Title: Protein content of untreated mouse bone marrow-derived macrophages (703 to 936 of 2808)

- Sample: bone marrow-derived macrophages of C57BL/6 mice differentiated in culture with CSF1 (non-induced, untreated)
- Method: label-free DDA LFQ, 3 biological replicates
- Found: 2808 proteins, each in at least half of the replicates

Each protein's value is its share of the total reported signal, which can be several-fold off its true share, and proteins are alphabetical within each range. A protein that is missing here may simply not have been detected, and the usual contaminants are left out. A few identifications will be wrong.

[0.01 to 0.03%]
gene,accession,description
Abi1,Q8CBW3,Abl interactor 1
Acads,Q07417,"Short-chain specific acyl-CoA dehydrogenase, mitochondrial"
Acod1,P54987,Cis-aconitate decarboxylase
Acot7,Q91V12,Cytosolic acyl coenzyme A thioester hydrolase
Acsl4,Q9QUJ7,Long-chain-fatty-acid--CoA ligase 4
Actl6a,Q9Z2N8,Actin-like protein 6A
Agps,Q8C0I1,"Alkyldihydroxyacetonephosphate synthase, peroxisomal"
Aimp1,P31230,Aminoacyl tRNA synthase complex-interacting multifunctional protein 1
Ak2,Q9WTP6,"Adenylate kinase 2, mitochondrial"
Amdhd2,Q8JZV7,N-acetylglucosamine-6-phosphate deacetylase
Anp32b,Q9EST5,Acidic leucine-rich nuclear phosphoprotein 32 family member B
Anp32e,P97822,Acidic leucine-rich nuclear phosphoprotein 32 family member E
Ap2a1,P17426,AP-2 complex subunit alpha-1
Ap3b1,Q9Z1T1,AP-3 complex subunit beta-1
Apbb1ip,Q8R5A3,Amyloid beta A4 precursor protein-binding family B member 1-interacting protein
Arhgap17,Q3UIA2,Rho GTPase-activating protein 17
Arhgap45,Q3TBD2,Rho GTPase-activating protein 45
Arhgef1,Q61210,Rho guanine nucleotide exchange factor 1
Arhgef2,Q60875,Rho guanine nucleotide exchange factor 2
Asns,Q61024,Asparagine synthetase [glutamine-hydrolyzing]
Asph,Q8BSY0,Aspartyl/asparaginyl beta-hydroxylase
Atp5f1c,Q91VR2,"ATP synthase F(1) complex subunit gamma, mitochondrial"
B2m,P01887,Beta-2-microglobulin
Blmh,Q8R016,Bleomycin hydrolase
Bzw1,Q9CQC6,eIF5-mimic protein 2
C1qbp,O35658,"Complement component 1 Q subcomponent-binding protein, mitochondrial"
Cacybp,Q9CXW3,Calcyclin-binding protein
Cars1,Q9ER72,"Cysteine--tRNA ligase, cytoplasmic"
Casp1,P29452,Caspase-1
Casp8,O89110,Caspase-8
Cast,P51125,Calpastatin
Cbx3,P23198,Chromobox protein homolog 3
Cd9,P40240,CD9 antigen
Ckap4,Q8BMK4,Cytoskeleton-associated protein 4
Cnpy2,Q9QXT0,Protein canopy homolog 2
Cox6a1,P43024,"Cytochrome c oxidase subunit 6A1, mitochondrial"
Cox6b1,P56391,Cytochrome c oxidase subunit 6B1
Cpne3,Q8BT60,Copine-3
Creg1,O88668,Protein CREG1
Csde1,Q91W50,Cold shock domain-containing protein E1
Ctsc,P97821,Dipeptidyl peptidase 1
Ctsl,P06797,Procathepsin L
Cyb5b,Q9CQX2,Cytochrome b5 type B
Ddx17,Q501J6,Probable ATP-dependent RNA helicase DDX17
Ddx6,P54823,Probable ATP-dependent RNA helicase DDX6
Dlat,Q8BMF4,"Dihydrolipoyllysine-residue acetyltransferase component of pyruvate dehydrogenase complex, mitochondrial"
Dld,O08749,"Dihydrolipoyl dehydrogenase, mitochondrial"
Dnaja2,Q9QYJ0,DnaJ homolog subfamily A member 2
Dnm1l,Q8K1M6,Dynamin-1-like protein
Dock10,Q8BZN6,Dedicator of cytokinesis protein 10
Dusp3,Q9D7X3,Dual specificity protein phosphatase 3
Dync1i2,O88487,Cytoplasmic dynein 1 intermediate chain 2
Dync1li1,Q8R1Q8,Cytoplasmic dynein 1 light intermediate chain 1
Ech1,O35459,"Delta(3,5)-Delta(2,4)-dienoyl-CoA isomerase, mitochondrial"
Eif1,P48024,Eukaryotic translation initiation factor 1
Eif2s2,Q99L45,Eukaryotic translation initiation factor 2 subunit 2
Eif3f,Q9DCH4,Eukaryotic translation initiation factor 3 subunit F
Eif3g,Q9Z1D1,Eukaryotic translation initiation factor 3 subunit G
Eif3h,Q91WK2,Eukaryotic translation initiation factor 3 subunit H
Eif3i,Q9QZD9,Eukaryotic translation initiation factor 3 subunit I
Eif4a3,Q91VC3,Eukaryotic initiation factor 4A-III
Eif4b,Q8BGD9,Eukaryotic translation initiation factor 4B
Eif5b,Q05D44,Eukaryotic translation initiation factor 5B
Emc1,Q8C7X2,ER membrane protein complex subunit 1
Epb41l2,O70318,Band 4.1-like protein 2
Erh,P84089,Enhancer of rudimentary homolog
Ero1a,Q8R180,ERO1-like protein alpha
Ezr,P26040,Ezrin
FAM120A,Q6A0A9,Constitutive coactivator of PPAR-gamma-like protein 1
Farsa,Q8C0C7,Phenylalanine--tRNA ligase alpha subunit
Fkbp1a,P26883,Peptidyl-prolyl cis-trans isomerase FKBP1A
Fkbp4,P30416,Peptidyl-prolyl cis-trans isomerase FKBP4
Fnbp1,Q80TY0,Formin-binding protein 1
Ftl1,P29391,Ferritin light chain 1
Fus,P56959,RNA-binding protein FUS
Gclm,O09172,Glutamate--cysteine ligase regulatory subunit
Gls,D3Z7P3,"Glutaminase kidney isoform, mitochondrial"
Gmps,Q3THK7,GMP synthase [glutamine-hydrolyzing]
Gpd2,Q64521,"Glycerol-3-phosphate dehydrogenase, mitochondrial"
Grb2,Q60631,Growth factor receptor-bound protein 2
Gsr,P47791,"Glutathione reductase, mitochondrial"
H2-K1,P01901,"H-2 class I histocompatibility antigen, K-B alpha chain"
Hat1,Q8BY71,Histone acetyltransferase type B catalytic subunit
Hdgf,P51859,Hepatoma-derived growth factor
Hip1,Q8VD75,Huntingtin-interacting protein 1
Hk2,O08528,Hexokinase-2
Hp1bp3,Q3TEA8,Heterochromatin protein 1-binding protein 3
Hspe1,Q64433,"10 kDa heat shock protein, mitochondrial"
Ide,Q9JHR7,Insulin-degrading enzyme
Ifi204,P0DOV2,Interferon-activable protein 204
Immt,Q8CAQ8,MICOS complex subunit Mic60
Ipo9,Q91YE6,Importin-9
Iqgap2,Q3UQ44,Ras GTPase-activating-like protein IQGAP2
Isyna1,Q9JHU9,Inositol-3-phosphate synthase 1
Jpt2,Q6PGH2,Jupiter microtubule associated homolog 2
Kars1,Q99MN1,Lysine--tRNA ligase
Lamtor5,Q9D1L9,Ragulator complex protein LAMTOR5
Lgmn,O89017,Legumain
Lman2,Q9DBH5,Vesicular integral-membrane protein VIP36
Lonp1,Q8CGK3,"Lon protease homolog, mitochondrial"
Lrrfip1,Q3UZ39,Leucine-rich repeat flightless-interacting protein 1
Lyn,P25911,Tyrosine-protein kinase Lyn
Manf,Q9CXI5,Mesencephalic astrocyte-derived neurotrophic factor
Mars1,Q68FL6,"Methionine--tRNA ligase, cytoplasmic"
Mcm2,P97310,DNA replication licensing factor MCM2
Mcm4,P49717,DNA replication licensing factor MCM4
Mcm6,P97311,DNA replication licensing factor MCM6
Me2,Q99KE1,"NAD-dependent malic enzyme, mitochondrial"
Mgst3,Q9CPU4,"Glutathione S-transferase 3, mitochondrial"
Mlec,Q6ZQI3,Malectin
Mtap,Q9CQ65,S-methyl-5'-thioadenosine phosphorylase
Mthfd1l,Q3V3R1,"Monofunctional C1-tetrahydrofolate synthase, mitochondrial"
Ncapd2,Q8K2Z4,Condensin complex subunit 1
Ncf1,Q09014,Neutrophil cytosol factor 1
Ncf4,P97369,Neutrophil cytosol factor 4
Ncstn,P57716,Nicastrin
Ndufs1,Q91VD9,"NADH-ubiquinone oxidoreductase 75 kDa subunit, mitochondrial"
Nherf1,P70441,Na(+)/H(+) exchange regulatory cofactor NHE-RF1
Nomo1,Q6GQT9,BOS complex subunit NOMO1
Nop56,Q9D6Z1,Nucleolar protein 56
Nop58,Q6DFW4,Nucleolar protein 58
Nrdc,Q8BHG1,Nardilysin
Nsfl1c,Q9CZ44,NSFL1 cofactor p47
Nudc,O35685,Nuclear migration protein nudC
Nup155,Q99P88,Nuclear pore complex protein Nup155
Nup93,Q8BJ71,Nuclear pore complex protein Nup93
Nutf2,P61971,Nuclear transport factor 2
Oas1a,P11928,2'-5'-oligoadenylate synthase 1A
Otub1,Q7TQI3,Ubiquitin thioesterase OTUB1
Pacsin2,Q9WVE8,Protein kinase C and casein kinase substrate in neurons protein 2
Parp1,P11103,Poly [ADP-ribose] polymerase 1
Pck2,Q8BH04,"Phosphoenolpyruvate carboxykinase [GTP], mitochondrial"
Pcmt1,P23506,Protein-L-isoaspartate(D-aspartate) O-methyltransferase
Pdhb,Q9D051,"Pyruvate dehydrogenase E1 component subunit beta, mitochondrial"
Pgm1,Q9D0F9,Phosphoglucomutase-1
Pigs,Q6PD26,GPI-anchor transamidase component PIGS
Pls3,Q99K51,Plastin-3
Ppp2r2a,Q6P1F6,Serine/threonine-protein phosphatase 2A 55 kDa regulatory subunit B alpha isoform
Ppt1,O88531,Palmitoyl-protein thioesterase 1
Prdx3,P20108,"Thioredoxin-dependent peroxide reductase, mitochondrial"
Prkar1a,Q9DBC7,cAMP-dependent protein kinase type I-alpha regulatory subunit
Psat1,Q99K85,Phosphoserine aminotransferase
Psma3,O70435,Proteasome subunit alpha type-3
Psmb4,P99026,Proteasome subunit beta type-4
Psmb6,Q60692,Proteasome subunit beta type-6
Psmb7,P70195,Proteasome subunit beta type-7
Psmb8,P28063,Proteasome subunit beta type-8
Psmd12,Q9D8W5,26S proteasome non-ATPase regulatory subunit 12
Psmd4,O35226,26S proteasome non-ATPase regulatory subunit 4
Psmd6,Q99JI4,26S proteasome non-ATPase regulatory subunit 6
Ptk2b,Q9QVP9,Protein-tyrosine kinase 2-beta
Ptma,P26350,Prothymosin alpha
Ptpa,P58389,Serine/threonine-protein phosphatase 2A activator
Puf60,Q3UEB3,Poly(U)-binding-splicing factor PUF60
Pygb,Q8CI94,"Glycogen phosphorylase, brain form"
Pygl,Q9ET01,"Glycogen phosphorylase, liver form"
Qdpr,Q8BVI4,Dihydropteridine reductase
Rab32,Q9CZE3,Ras-related protein Rab-32
Rab8a,P55258,Ras-related protein Rab-8A
Raly,Q64012,RNA-binding protein Raly
Ranbp2,Q9ERU9,E3 SUMO-protein ligase RanBP2
Rap2b,P61226,Ras-related protein Rap-2b
Renbp,P82343,N-acylglucosamine 2-epimerase
Rpl15,Q9CZM2,Large ribosomal subunit protein eL15
Rpl24,Q8BP67,Large ribosomal subunit protein eL24
Rpl28,P41105,Large ribosomal subunit protein eL28
Rpl32,P62911,Large ribosomal subunit protein eL32
Rps24,P62849,Small ribosomal subunit protein eS24
Rps26,P62855,Small ribosomal subunit protein eS26
Rps27l,Q6ZWY3,Small ribosomal subunit protein eS27-like
Rps28,P62858,Small ribosomal subunit protein eS28
Rrm1,P07742,Ribonucleoside-diphosphate reductase large subunit
Rsl1d1,Q8BVY0,Ribosomal L1 domain-containing protein 1
Rsu1,Q01730,Ras suppressor protein 1
Rtn3,Q9ES97,Reticulon-3
RTRAF,Q9CQE8,"RNA transcription, translation and transport factor protein"
Ruvbl1,P60122,RuvB-like 1
Ruvbl2,Q9WTM5,RuvB-like 2
Sar1a,P36536,Small COPII coat GTPase SAR1A
Scp2,P32020,Sterol carrier protein 2
Sdcbp,O08992,Syntenin-1
Sec31a,Q3UPL0,Protein transport protein Sec31A
Septin11,Q8C1B7,Septin-11
Sf3a1,Q8K4Z5,Splicing factor 3A subunit 1
Skap2,Q3UND0,Src kinase-associated phosphoprotein 2
Slc25a11,Q9CR62,Mitochondrial 2-oxoglutarate/malate carrier protein
Slc25a12,Q8BH59,"Electrogenic aspartate/glutamate antiporter SLC25A12, mitochondrial"
Slc25a13,Q9QXX4,"Electrogenic aspartate/glutamate antiporter SLC25A13, mitochondrial"
Slc25a4,P48962,ADP/ATP translocase 1
Smpdl3a,P70158,Cyclic GMP-AMP phosphodiesterase SMPDL3A
Snrpb/Snrpn,P27048,Small nuclear ribonucleoprotein-associated protein B
Snrpd3,P62320,Small nuclear ribonucleoprotein Sm D3
Snx3,O70492,Sorting nexin-3
Sod2,P09671,"Superoxide dismutase [Mn], mitochondrial"
Sqor,Q9R112,"Sulfide:quinone oxidoreductase, mitochondrial"
Srsf1,Q6PDM2,Serine/arginine-rich splicing factor 1
Srsf2,Q62093,Serine/arginine-rich splicing factor 2
Srsf7,Q8BL97,Serine/arginine-rich splicing factor 7
Ssr4,Q62186,Translocon-associated protein subunit delta
Ssrp1,Q08943,FACT complex subunit SSRP1
Strap,Q9Z1Z2,Serine-threonine kinase receptor-associated protein
Stt3a,P46978,Dolichyl-diphosphooligosaccharide--protein glycosyltransferase subunit STT3A
Stxbp2,Q64324,Syntaxin-binding protein 2
Sucla2,Q9Z2I9,"Succinate--CoA ligase [ADP-forming] subunit beta, mitochondrial"
Surf4,Q64310,Surfeit locus protein 4
Swap70,Q6A028,Switch-associated protein 70
Tfrc,Q62351,Transferrin receptor protein 1
Tlr13,Q6R5N8,Toll-like receptor 13
Tlr7,P58681,Toll-like receptor 7
Tm9sf3,Q9ET30,Transmembrane 9 superfamily member 3
Tmed9,Q99KF1,Transmembrane emp24 domain-containing protein 9
Tmod3,Q9JHJ0,Tropomodulin-3
Tns3,Q5SSZ5,Tensin-3
Tor1aip1,Q921T2,Torsin-1A-interacting protein 1
Tpp1,O89023,Tripeptidyl-peptidase 1
Tpr,F6ZDS4,Nucleoprotein TPR
Tsn,Q62348,Translin
Tuba4a,P68368,Tubulin alpha-4A chain
Twf1,Q91YR1,Twinfilin-1
Txndc5,Q91W90,Thioredoxin domain-containing protein 5
U2af1,Q9D883,Splicing factor U2AF 35 kDa subunit
Ubap2l,Q80X50,Ubiquitin-associated protein 2-like
Ube2d3,P61079,Ubiquitin-conjugating enzyme E2 D3
Ubr4,A2AN08,E3 ubiquitin-protein ligase UBR4
Uchl1,Q9R0P9,Ubiquitin carboxyl-terminal hydrolase isozyme L1
Uchl5,Q9WUP7,Ubiquitin carboxyl-terminal hydrolase isozyme L5
Ugp2,Q91ZJ5,UTP--glucose-1-phosphate uridylyltransferase
Unc93b1,Q8VCW4,Protein unc-93 homolog B1
Upf1,Q9EPU0,Regulator of nonsense transcripts 1
Uqcrc1,Q9CZ13,"Cytochrome b-c1 complex subunit 1, mitochondrial"
Uqcrc2,Q9DB77,"Cytochrome b-c1 complex subunit 2, mitochondrial"
Vps4b,P46467,Vacuolar protein sorting-associated protein 4B
Wars1,P32921,"Tryptophan--tRNA ligase, cytoplasmic"
Xpnpep1,Q6P1B1,Xaa-Pro aminopeptidase 1